Title: si:dkey-8k3.2, si:dkey-8k3.2, Danio rerio

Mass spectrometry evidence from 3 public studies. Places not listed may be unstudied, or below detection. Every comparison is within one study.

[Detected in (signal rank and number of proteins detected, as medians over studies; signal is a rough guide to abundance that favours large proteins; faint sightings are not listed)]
atrium: rank 760 of 5300 (1 study)
ventricle: rank 1100 of 5000 (1 study)
liver: rank 1200 of 5200 (1 study)
larval trunk: rank 4000 of 6800 (1 study)